**Proteins of human serum after perchloric acid precipitation, measured by DIA on a Q Exactive HF-X (rows 1–184 of 368)**

Pooled serum from healthy volunteers, clotted without a separation gel, was treated with perchloric acid. The acid precipitates most large, abundant plasma proteins, leaving heavily glycosylated and other acid-soluble proteins in the supernatant, which was then digested. The aim of this step is to see deeper into the serum proteome than with untreated serum. Peptides were measured by data-independent acquisition on an Orbitrap instrument.

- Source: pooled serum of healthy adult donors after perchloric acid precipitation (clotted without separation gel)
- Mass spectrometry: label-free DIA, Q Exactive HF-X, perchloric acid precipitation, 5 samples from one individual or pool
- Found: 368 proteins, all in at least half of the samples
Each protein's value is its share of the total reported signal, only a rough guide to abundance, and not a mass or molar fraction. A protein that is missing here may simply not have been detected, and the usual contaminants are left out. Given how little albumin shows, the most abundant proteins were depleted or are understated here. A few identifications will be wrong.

| rank | symbol | abundance (%) |
| --- | --- | --- |
| 1 | ORM1 | 25 |
| 2 | APOA2 | 16 |
| 3 | PPBP | 8.4 |
| 4 | ALB | 7.3 |
| 5 | HPX | 6.1 |
| 6 | TTR | 4.5 |
| 7 | APOH | 3.7 |
| 8 | ORM2 | 3.2 |
| 9 | FGA | 3 |
| 10 | APOA1 | 2.1 |
| 11 | SERPINA3 | 1.9 |
| 12 | SERPINC1 | 1.7 |
| 13 | IGHG1 | 1.5 |
| 14 | APOC3 | 0.96 |
| 15 | APOC1 | 0.84 |
| 16 | F2 | 0.83 |
| 17 | SELENOP | 0.79 |
| 18 | APOD | 0.66 |
| 19 | SERPINA1 | 0.65 |
| 20 | IGKC | 0.53 |
| 21 | HP | 0.52 |
| 22 | AMBP | 0.51 |
| 23 | P0DOX7 | 0.47 |
| 24 | IGLL5 | 0.44 |
| 25 | KNG1 | 0.37 |
| 26 | SERPING1 | 0.33 |
| 27 | SERPINA6 | 0.3 |
| 28 | SELL | 0.26 |
| 29 | IGHG2 | 0.26 |
| 30 | C4A | 0.25 |
| 31 | VTN | 0.22 |
| 32 | IGHA1 | 0.2 |
| 33 | PTGDS | 0.2 |
| 34 | FGB | 0.18 |
| 35 | IGLC7 | 0.18 |
| 36 | ITIH4 | 0.18 |
| 37 | C3 | 0.17 |
| 38 | SERPINF2 | 0.16 |
| 39 | TF | 0.15 |
| 40 | AHSG | 0.14 |
| 41 | CLU | 0.13 |
| 42 | IGHG4 | 0.13 |
| 43 | SERPINA7 | 0.12 |
| 44 | APOC2 | 0.12 |
| 45 | F5 | 0.11 |
| 46 | IGFBP3 | 0.11 |
| 47 | FCGR3B | 0.11 |
| 48 | ATRN | 0.11 |
| 49 | HRG | 0.11 |
| 50 | SERPINA5 | 0.11 |
| 51 | A2M | 0.1 |
| 52 | PRG4 | 0.098 |
| 53 | CD44 | 0.09 |
| 54 | ICAM2 | 0.089 |
| 55 | HBB | 0.084 |
| 56 | MMRN2 | 0.077 |
| 57 | IGKV3-20 | 0.072 |
| 58 | APOA4 | 0.072 |
| 59 | GC | 0.068 |
| 60 | HBA1 | 0.067 |
| 61 | IGKV3D-15 | 0.067 |
| 62 | LYVE1 | 0.067 |
| 63 | IGHM | 0.066 |
| 64 | LAMP2 | 0.061 |
| 65 | UBB/UBC/RPS27A/… | 0.059 |
| 66 | AZGP1 | 0.052 |
| 67 | PLXDC2 | 0.051 |
| 68 | FCGR3A | 0.049 |
| 69 | IGKV3D-11/IGKV3-11 | 0.049 |
| 70 | CP | 0.037 |
| 71 | APOE | 0.036 |
| 72 | ICOSLG | 0.033 |
| 73 | ICAM1 | 0.033 |
| 74 | SERPINA4 | 0.03 |
| 75 | LAMP1 | 0.029 |
| 76 | PTPRJ | 0.028 |
| 77 | MERTK | 0.028 |
| 78 | LPA | 0.028 |
| 79 | CFB | 0.026 |
| 80 | CCL14 | 0.026 |
| 81 | HEG1 | 0.026 |
| 82 | SAA4 | 0.025 |
| 83 | IGHV3-15 | 0.025 |
| 84 | ITIH2 | 0.024 |
| 85 | CHGB | 0.024 |
| 86 | CSF1R | 0.024 |
| 87 | AFM | 0.024 |
| 88 | IGLV3-21 | 0.023 |
| 89 | FN1 | 0.023 |
| 90 | CFHR2/CFHR1 | 0.023 |
| 91 | IL1RAP | 0.022 |
| 92 | LOX | 0.022 |
| 93 | PLG | 0.021 |
| 94 | KIT | 0.021 |
| 95 | ZYX | 0.021 |
| 96 | CST7 | 0.021 |
| 97 | C2 | 0.021 |
| 98 | LRG1 | 0.02 |
| 99 | APOM | 0.02 |
| 100 | PODXL | 0.02 |
| 101 | LCN2 | 0.02 |
| 102 | GM2A | 0.02 |
| 103 | CUTA | 0.019 |
| 104 | LASP1 | 0.019 |
| 105 | GOLM1 | 0.018 |
| 106 | SERPIND1 | 0.018 |
| 107 | FGFR1 | 0.018 |
| 108 | C4BPA | 0.018 |
| 109 | C5 | 0.017 |
| 110 | MMRN1 | 0.016 |
| 111 | NPC2 | 0.016 |
| 112 | PIK3IP1 | 0.016 |
| 113 | IGLV6-57 | 0.015 |
| 114 | CAVIN2 | 0.015 |
| 115 | A1BG | 0.015 |
| 116 | INAFM2 | 0.015 |
| 117 | GSN | 0.015 |
| 118 | JCHAIN | 0.015 |
| 119 | ITIH1 | 0.015 |
| 120 | RNASE6 | 0.014 |
| 121 | ICAM3 | 0.014 |
| 122 | GUCA2A | 0.013 |
| 123 | LSAMP | 0.013 |
| 124 | IGKV2D-29/IGKV2-29 | 0.013 |
| 125 | ACTB/ACTG1 | 0.013 |
| 126 | IGLV3-25 | 0.013 |
| 127 | AGT | 0.012 |
| 128 | SAA1 | 0.012 |
| 129 | SELP | 0.012 |
| 130 | APOB | 0.012 |
| 131 | ECM1 | 0.012 |
| 132 | BASP1 | 0.012 |
| 133 | CST6 | 0.012 |
| 134 | SPINK5 | 0.012 |
| 135 | C1RL | 0.011 |
| 136 | BCHE | 0.011 |
| 137 | DSP | 0.011 |
| 138 | CFH | 0.011 |
| 139 | REG1A | 0.011 |
| 140 | TGOLN2 | 0.01 |
| 141 | PON1 | 0.01 |
| 142 | ABI3BP | 0.01 |
| 143 | C1S | 0.0099 |
| 144 | APCS | 0.0097 |
| 145 | FETUB | 0.0095 |
| 146 | C9 | 0.0094 |
| 147 | APOC4 | 0.0093 |
| 148 | TXN | 0.0092 |
| 149 | C1QB | 0.0092 |
| 150 | CHL1 | 0.0091 |
| 151 | PVR | 0.0091 |
| 152 | CFHR3 | 0.0091 |
| 153 | F12 | 0.009 |
| 154 | SPARCL1 | 0.0089 |
| 155 | SPP1 | 0.0088 |
| 156 | GPNMB | 0.0087 |
| 157 | RBP4 | 0.0085 |
| 158 | COL6A3 | 0.0084 |
| 159 | LTBP2 | 0.0083 |
| 160 | FGL2 | 0.0082 |
| 161 | P0DOX2 | 0.008 |
| 162 | APOF | 0.0079 |
| 163 | APOL1 | 0.0078 |
| 164 | KLKB1 | 0.0075 |
| 165 | SIRPA | 0.0075 |
| 166 | CCDC126 | 0.0075 |
| 167 | SNCA | 0.0074 |
| 168 | LUM | 0.0074 |
| 169 | PI16 | 0.0074 |
| 170 | NCAM1 | 0.007 |
| 171 | CHGA | 0.007 |
| 172 | SDC4 | 0.007 |
| 173 | PECAM1 | 0.007 |
| 174 | ALCAM | 0.0069 |
| 175 | S100A9 | 0.0069 |
| 176 | RNASE2 | 0.0068 |
| 177 | MARCKS | 0.0068 |
| 178 | CPB2 | 0.0068 |
| 179 | COL4A2 | 0.0067 |
| 180 | KIF26A | 0.0067 |
| 181 | SERPINE2 | 0.0067 |
| 182 | OSCAR | 0.0064 |
| 183 | VCAM1 | 0.0064 |
| 184 | IGHV3-49 | 0.0063 |

Alpha-1-acid glycoproteins 1 and 2, apolipoprotein A-II, hemopexin and transthyretin are among the leading proteins, while albumin and IgG make up a much smaller share than is usual in untreated serum. This reflects the acid solubility of these small or heavily glycosylated proteins. Platelet basic protein ranks very high, consistent with its release from platelets during clotting. The five replicates are repeated preparations of one pool from three donors, so they reflect technical, not biological, variation.